**ROR2, Tyrosine-protein kinase transmembrane receptor ROR2 in Homo sapiens [Q01974]**

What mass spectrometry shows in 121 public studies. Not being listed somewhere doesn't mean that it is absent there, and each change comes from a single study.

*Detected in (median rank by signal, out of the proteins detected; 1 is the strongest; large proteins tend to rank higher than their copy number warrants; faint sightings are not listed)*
urine: rank 460 of 2000 (5 studies, 290 to 780)
iPSC-derived cardioids: rank 940 of 4600 (1 study)
amniotic fluid: rank 800 of 1800 (1 study)
midbrain organoids: rank 1600 of 6300 (1 study)
embryoid bodies: rank 1900 of 7200 (1 study)
articular chondrocytes: rank 2600 of 7200 (1 study)
D283 Med cells: rank 3200 of 9600 (1 study)
lentoid bodies: rank 3100 of 8700 (1 study)
skin: rank 1900 of 3000 (1 study)
hESC-derived organoids: rank 2900 of 7200 (1 study)
pluripotent stem cell-derived neurons: rank 2200 of 4100 (1 study)
nasal mucosa: rank 2200 of 4000 (1 study)
NB1 cells: rank 3300 of 8300 (2 studies, 1700 to 4900)
LX-2 cells: rank 3200 of 7300 (2 studies, 3200 to 3300)
lymphoma cell lines: rank 3600 of 9100 (1 study)
breast tumor: rank 2500 of 4100 (1 study)
RCC4 cells: rank 3100 of 6300 (1 study)
Mast97 cells: rank 3600 of 8700 (1 study)
SK-N-BE(2) cells: rank 3100 of 6600 (2 studies, 2700 to 3500)
embryonic stem cells: rank 3700 of 8900 (3 studies, 3500 to 4400)
iPSC-derived cardiomyocytes: rank 3200 of 6400 (4 studies, 1500 to 3800)
HT-29 cells: rank 3900 of 9400 (2 studies, 3000 to 4700)
iPSC-derived cardiac cells: rank 3300 of 6800 (1 study)
Flp-In T-REx 293 cells: rank 3700 of 8300 (1 study)
iPSC-derived neurons: rank 3500 of 7500 (2 studies, 3000 to 4100)
H4 neuroglioma cells: rank 2400 of 3500 (1 study)
SK-N-BE(2) cells (Homo sapiens with Human alphaherpesvirus 3): rank 3200 of 5600 (1 study)
cerebral organoids: rank 4000 of 7800 (1 study)
induced neurons: rank 4000 of 7600 (1 study)
HAP1 cells: rank 4300 of 8600 (3 studies, 4200 to 6000)
SH-SY5Y cells: rank 4400 of 8700 (5 studies, 3000 to 6100)
foreskin fibroblasts: rank 4000 of 7200 (1 study)
cardiac organoids: rank 3900 of 6600 (1 study)
BE(2)-C cells: rank 4200 of 7400 (1 study)
fibroblasts: rank 4300 of 7600 (1 study)
exocrine pancreas parenchyma: rank 3800 of 5900 (1 study)
KCNR cells: rank 4800 of 8700 (1 study)
H460 cells: rank 4200 of 6500 (1 study)
HCT116 cells: rank 4500 of 7600 (6 studies, 3200 to 5800)
induced pluripotent stem cells: rank 4500 of 7500 (4 studies, 3800 to 5000)
HEK293 cells: rank 5000 of 8900 (5 studies, 3800 to 6300)
KYSE-270 cells: rank 4900 of 8300 (1 study)
K562 cells: rank 4500 of 7000 (8 studies, middle half 4200 to 4600)
skin tumor: rank 4300 of 6500 (1 study)
Huh7 cells: rank 4500 of 6700 (2 studies, 4300 to 4700)
iPSC-derived retinal pigment epithelium: rank 4900 of 7600 (1 study)
retinal pigment epithelium: rank 4900 of 7100 (1 study)
MDA-MB-231 cells: rank 5700 of 9400 (1 study)
NCI-H660 cells: rank 6000 of 9500 (1 study)
T-REx-293 cells: rank 5900 of 8900 (1 study)
iPSC-derived dopaminergic neurons: rank 6000 of 8800 (1 study)
Merkel cell carcinoma xenograft tumor (Homo sapiens with Mus musculus): rank 7300 of 11000 (1 study)

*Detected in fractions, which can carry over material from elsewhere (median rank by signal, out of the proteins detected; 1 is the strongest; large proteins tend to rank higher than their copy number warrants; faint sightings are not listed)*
plasma cells, cell surface: rank 95 of 3500 (1 study)
MM.1S cells, cell surface: rank 97 of 2900 (1 study)
OVCAR-8 cells, cell surface: rank 78 of 1300 (1 study)
PANC-1 cells, cell surface: rank 93 of 1400 (1 study)
SH-SY5Y cells, cell surface: rank 170 of 2300 (1 study)
NBL-S cells, plasma membrane: rank 520 of 4800 (1 study)
pancreatic stellate cells, cell surface: rank 330 of 1800 (1 study)
SK-N-BE(2)-C cells, plasma membrane: rank 640 of 4900 (1 study)
SH-SY5Y cells, plasma membrane: rank 690 of 4600 (1 study)
neuroblastoma xenograft, plasma membrane: rank 780 of 4300 (1 study)
T128 cells, cell surface: rank 760 of 2800 (1 study)
NGP cells, plasma membrane: rank 1600 of 5500 (1 study)

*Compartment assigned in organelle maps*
plasma membrane: U2OS cells, HFFF2 cells, iNeurons

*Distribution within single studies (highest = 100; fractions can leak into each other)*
MDA-MB-157 cells 100, T47D cells 76, SUM149PT cells 69, HCC38 cells 34, down to CAL-51 cells 18
SUM185PE cells 100, MDA-MB-453 cells 84, HCC1937 cells 36, HCC1599 cells 31, down to MDA-MB-468 cells 22
embryoid bodies 100, foreskin fibroblasts 41, induced pluripotent stem cells 18
embryoid bodies 100, foreskin fibroblasts 43, embryonic stem cells 28

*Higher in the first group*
osteogenic induction for 14 days vs growth medium (day 0), control shRNA cells [human ASC/TERT1 adipose-derived mesenchymal stem cells carrying a control shRNA vector]: 2.6× (n=3)
embryoid bodies vs iPSCs [embryoid bodies differentiated from human hi12 iPSCs vs human hi12 induced pluripotent stem cells]: 5.4× (n=3)
embryoid body differentiation vs undifferentiated stem cells [embryoid bodies differentiated from human H9 embryonic stem cells vs human H9 embryonic stem cells]: 3.5× (n=3)
Torin2 (24 h) vs DMSO [human HMC3 microglial cells]: 1.6× (n=3)
serum starvation (0.01% FBS, 1 day) vs complete medium [proliferative early-passage human IMR90 lung fibroblasts]: 1.8× (n=3)
day 1 vs day 0 of neuronal differentiation [H9 human embryonic stem cells differentiating into induced neurons by NGN2 induction]: 3.8× (n=2)
day 2 vs day 0 of neuronal differentiation [H9 human embryonic stem cells differentiating into induced neurons by NGN2 induction]: 5.7× (n=2)
day 4 vs day 0 of neuronal differentiation [H9 human embryonic stem cells differentiating into induced neurons by NGN2 induction]: 2.9× (n=2)
day 6 vs day 0 of neuronal differentiation [H9 human embryonic stem cells differentiating into induced neurons by NGN2 induction]: 1.7× (n=2)
day 17 of differentiation vs day 0 [human induced pluripotent stem cells differentiated into keratinocytes in culture]: 1.7× (n=5)
day 3 of neuronal differentiation vs undifferentiated iPSCs [human KOLF2.1J iPSCs differentiated into neurons in culture]: 3.4× (n=5)
day 7 of neuronal differentiation vs undifferentiated iPSCs [human KOLF2.1J iPSCs differentiated into neurons in culture]: 3.9× (n=5)
day 10 of neuronal differentiation vs undifferentiated iPSCs [human KOLF2.1J iPSCs differentiated into neurons in culture]: 2.7× (n=5)
day 14 of neuronal differentiation vs undifferentiated iPSCs [human KOLF2.1J iPSCs differentiated into neurons in culture]: 2.6× (n=5)
day 21 of neuronal differentiation vs undifferentiated iPSCs [human KOLF2.1J iPSCs differentiated into neurons in culture]: 2.2× (n=5)
day 4 of differentiation vs day 0 iPSCs [human Ff-I01 iPSCs differentiated into hepatocyte-like cells in 2D culture]: 7.6× (n=2)
day 7 of differentiation vs day 0 iPSCs [human Ff-I01 iPSCs differentiated into hepatocyte-like cells in 2D culture]: 8.4× (n=3)
day 9 of differentiation vs day 0 iPSCs [human Ff-I01 iPSCs differentiated into hepatocyte-like cells in 2D culture]: 8.3× (n=3)
day 11 of differentiation vs day 0 iPSCs [human Ff-I01 iPSCs differentiated into hepatocyte-like cells in 2D culture]: 4.9× (n=3); this study has 2 more such comparisons
tamoxifen-resistant (TAMR) cells with 4-hydroxytamoxifen vs parental cells in normal medium [human MCF7 breast cancer cells]: 2.7× (n=3)
differentiated vs undifferentiated, wild type [human SH-SY5Y neuroblastoma cells]: 3.1× (n=3)
heterozygous USP7 knockout vs wild type, differentiated [human SH-SY5Y neuroblastoma cells]: 3.3× (n=3)
retinoic acid in 10% FBS for 6 days vs undifferentiated [human SH-SY5Y neuroblastoma cells]: 2.4× (n=3)
retinoic acid in 3% FBS for 6 days vs undifferentiated [human SH-SY5Y neuroblastoma cells]: 2.4× (n=3)

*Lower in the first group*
myelomeningocele vs healthy fetuses [amniotic fluid supernatant from human fetal pregnancies]: 1.6× (n=18)
rosiglitazone vs solvent control [adipocytes differentiated in culture from stromal vascular fraction cells of human subcutaneous adipose tissue]: 2.8× (n=7)
hypoxia (1% O2, 1 week) vs normoxia (21% O2) [human HEK293 wild-type cells]: 1.6× (n=3)
replicative senescent vs proliferative [NP-40-insoluble fraction of human IMR90 lung fibroblasts]: quantified only in Proliferative (n=4)
replicative senescent vs proliferative, both ATP-supplemented [NP-40-insoluble fraction of human IMR90 lung fibroblasts]: quantified only in Proliferative ATP (n=4)
replicative senescent vs proliferative [NP-40-soluble fraction of human IMR90 lung fibroblasts]: quantified only in Proliferative (n=4)
replicative senescent vs proliferative [total lysate of human IMR90 lung fibroblasts]: quantified only in Proliferative (n=4)
Inflachromene (5 days) vs untreated [proliferative early-passage human IMR90 lung fibroblasts]: 1.8× (n=3)
DMAG-17 (3 days) vs untreated [proliferative early-passage human IMR90 lung fibroblasts]: 1.6× (n=3)
hydrogen peroxide (2 h, lysed 24 h later) vs untreated [proliferative early-passage human IMR90 lung fibroblasts]: 3.5× (n=3)
replicative senescent vs proliferative cells [human IMR90 lung fibroblasts]: quantified only in Proliferative (n=4)
replicative senescence vs proliferative cells [human IMR90 lung fibroblasts]: quantified only in Proliferative (n=4)
replicative senescence vs proliferative [human IMR90 lung fibroblasts]: quantified only in Proliferative (n=4)
replicative senescence vs proliferative, both treated with 8 uM Bortezomib for 4 h [human IMR90 lung fibroblasts]: quantified only in Prolif. + Bortezomib (n=4)
day 60 vs day 5 of maturation, wild type [human iPSC-derived cardiomyocytes]: 5.8× (n=3)
day 60 vs day 5 of maturation, cTnC D65A mutant [human iPSC-derived cardiomyocytes]: 8.1× (n=3)
heat shock (1 h recovery) vs mock shock [NP-40-soluble proteins of human K562 cells]: 1.3× (n=3)
CL1-5 cell line vs CL1-0 cell line [membrane proteins from human lung adenocarcinoma cell lines]: quantified only in CL1-0 (n=3)
long-term estrogen-deprived (LTED) vs parental, both serum-starved and unstimulated [human MCF7 breast cancer cells]: quantified only in parental 0 min (n=3)
long-term estrogen-deprived (LTED) cells in their own estrogen-free medium vs parental cells in normal medium [human MCF7 breast cancer cells]: quantified only in parental (n=3)
fragile X syndrome vs control [neurons differentiated from human pluripotent stem cells]: 1.9× (n=4)
12 h after enzymatic dissociation vs undissociated monolayer [human induced pluripotent stem cell-derived retinal pigment epithelium monolayers]: 1.5× (n=3)
48 h after enzymatic dissociation vs undissociated monolayer [human induced pluripotent stem cell-derived retinal pigment epithelium monolayers]: 1.6× (n=3)
rosiglitazone vs DMSO (4 days) [in vitro differentiated human SGBS adipocytes]: 2.2× (n=4)
differentiation for 10 days vs undifferentiated, wild type [human SH-SY5Y neuroblastoma cells]: quantified only in WT undifferentiated (n=3)
day 60 vs day 40 [intact dorsal forebrain-enriched telencephalic organoids grown from human H9 embryonic stem cells]: 2.2× (n=3)
reconditioning with whole blood vs decellularized [tissue-engineered human veins]: 1.7× (n=15)

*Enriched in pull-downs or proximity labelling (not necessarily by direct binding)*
biotin vs no biotin in MyrPalm-BirA* cells [streptavidin pull-downs from human cells expressing MyrPalm-BirA*]: quantified only in MyrPalm plus biotin (n=4)
MyrPalm-BirA* with biotin vs non-targeted BirA* [streptavidin pull-downs from human cells expressing MyrPalm-BirA* vs streptavidin pull-downs from human cells expressing BirA*]: quantified only in MyrPalm plus biotin (n=3)
biotin vs no biotin in MyrPalm-BirA* cells [streptavidin pull-downs from sucrose-gradient fractions of human cells expressing MyrPalm-BirA*]: quantified only in MyrPalm plus biotin (n=3)
MyrPalm-BirA* with biotin vs non-targeted BirA* [streptavidin pull-downs from sucrose-gradient fractions of human cells expressing MyrPalm-BirA* vs streptavidin pull-downs from sucrose-gradient fractions of human cells expressing BirA*]: quantified only in MyrPalm plus biotin (n=2)
Kir2.1 wild-type BioID vs transmembrane control BioID [BirA*-FLAG bait BioID streptavidin pull-downs from human Flp-In T-REx 293 cells]: 23× (n=3)
Kir2.1 Δ314-315 mutant BioID vs transmembrane control BioID [BirA*-FLAG bait BioID streptavidin pull-downs from human Flp-In T-REx 293 cells]: 4.6× (n=3)
EPHB6-BirA*-FLAG pull-down vs YFP-BirA*-FLAG control [streptavidin pull-downs from human Flp-In T-REx HEK293 cells expressing BirA* fusion proteins, treated with tetracycline and biotin]: quantified only in EPHB6 bait (n=3)
LYN-miniTurbo pull-down vs GFP-miniTurbo, both DMSO [streptavidin pull-downs of miniTurbo proximity labelling in human Flp-In T-REx 293 cells]: 6.1× (n=3)
TurboID-TMEM192 vs cytosolic TurboID-NES, both after starvation and replenishment [streptavidin pull-downs of biotinylated proteins from human Flp-In T-REx 293 cells expressing TurboID fusions]: quantified only in TMEM192 replenished (n=3)
biotinylated glycoproteins vs non-biotinylated background, TECPR2 mutant cells [cell surface of human 293T cells]: 57× (n=4)
EPHA2-BirA*-FLAG BioID vs YFP-BirA*-FLAG control [streptavidin pull-downs from human HEK293 T-REx cells expressing BirA*-FLAG fusions, induced with tetracycline and treated with biotin]: quantified only in EPHA2 BioID (n=3)
StcE E447D pull-down vs unenriched lysate [StcE E447D mucin pull-downs from human K562 leukemia cell lysate vs human K562 leukemia cell lysate]: 8.1× (n=3)
GFP-TSPN6 pull-down vs GFP alone [anti-GFP pull-downs from human MCF-7 cells overexpressing GFP-tagged proteins vs anti-GFP pull-downs from human MCF-7 cells overexpressing GFP]: quantified only in GFP-TSPN6 (n=4)
BirA*-KRasG12V pull-down vs BirA* alone, cells on plastic dishes [streptavidin pull-downs from a human pancreatic cell line (KP4, Suit-2 or h6c7) expressing BirA* constructs]: quantified only in KRas plastic (n=3)

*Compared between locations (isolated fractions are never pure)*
neurites vs somata, wild-type ZNF804A [Homo sapiens iPSC-derived cortical neurons]: 1.6× higher (n=5)
nucleus vs cytosol [human neural stem cells]: 2× higher (n=4)

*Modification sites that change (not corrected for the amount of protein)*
S449 phosphorylation (Q01974): 10% serum (10 min) vs untreated [human cardiac myocytes (HCM) in culture]: 2.4× higher (n=4)
S449 phosphorylation (Q01974): 10% serum (10 min) vs untreated [human ML-1 cells]: 270× higher (n=4)
S449 phosphorylation (Q01974): 2 µM rosiglitazone vs solvent control [differentiated human SGBS adipocytes at day 12]: 7.9× higher (n=4)
S449 phosphorylation (Q01974): differentiated adipocytes (solvent) vs preadipocytes [differentiated human SGBS adipocytes at day 12 vs human SGBS preadipocytes]: quantified only in solvent (n=4)